## Zinc finger protein 106 (Zfp106), Mus musculus [E9Q7S1]

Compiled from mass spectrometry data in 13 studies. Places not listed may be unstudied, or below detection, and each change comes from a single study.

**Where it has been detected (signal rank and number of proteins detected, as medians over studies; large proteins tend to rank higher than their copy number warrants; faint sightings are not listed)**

B cells  #1500 of 7500 (1 study)
blood progenitor cells  #2900 of 8300 (1 study)
embryo  #2600 of 5700 (1 study)
head  #3100 of 5800 (1 study)
hepatoma cells  #4000 of 8600 (1 study)
ML-1 cells  #3600 of 7000 (1 study)
Th17 cells  #3500 of 6000 (1 study)
MH22a cells  #3900 of 6300 (1 study)
somites  #5000 of 7500 (1 study)
posterior presomitic mesoderm  #5000 of 7400 (1 study)
anterior presomitic mesoderm  #5200 of 7500 (1 study)

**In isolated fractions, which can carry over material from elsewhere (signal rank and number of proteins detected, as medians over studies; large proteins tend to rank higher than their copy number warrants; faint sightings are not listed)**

embryonic stem cells, nucleus  #850 of 3100 (1 study)

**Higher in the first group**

primary CD4+ T cells from mice transduced with an empty vector | CD3/CD28 activation for 24 h vs non-stimulated, empty vector | 1.5x (n=4)
primary CD4+ T cells from mice transduced with an empty vector | CD3/CD28 activation for 48 h vs non-stimulated, empty vector | 1.5x (n=4)
CD8+ T cells from wild-type mice | CD3/CD28 stimulation for 48 h vs not stimulated, Foxk1 knockout | 2.2x (n=4)
intestinal epithelial cells isolated from the colon of mice | wild-type Citrobacter rodentium infection vs uninfected | 2x (n=2)

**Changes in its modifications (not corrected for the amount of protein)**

S1018 phosphorylation (E9Q7S1): quiescent primary lung fibroblasts from mice, grown to confluence in culture | 450 mOsm/l medium vs 350 mOsm/l control, both at 37 °C | 1.5x lower (n=2)
S1195 phosphorylation (E9Q7S1): quiescent primary lung fibroblasts from mice, grown to confluence in culture | 450 mOsm/l medium vs 350 mOsm/l control, both at 37 °C | 1.4x lower (n=2)
S1273 phosphorylation (E9Q7S1): quiescent primary lung fibroblasts from mice, grown to confluence in culture | 450 mOsm/l medium vs 350 mOsm/l control, both at 37 °C | 1.5x lower (n=2)
S1358 phosphorylation (E9Q7S1): quiescent primary lung fibroblasts from mice, grown to confluence in culture | 450 mOsm/l medium vs 350 mOsm/l control, both at 37 °C | 1.3x lower (n=2)
S886 phosphorylation (E9Q7S1): quiescent primary lung fibroblasts from mice, grown to confluence in culture | 450 mOsm/l medium vs 350 mOsm/l control, both at 37 °C | 1.5x lower (n=2)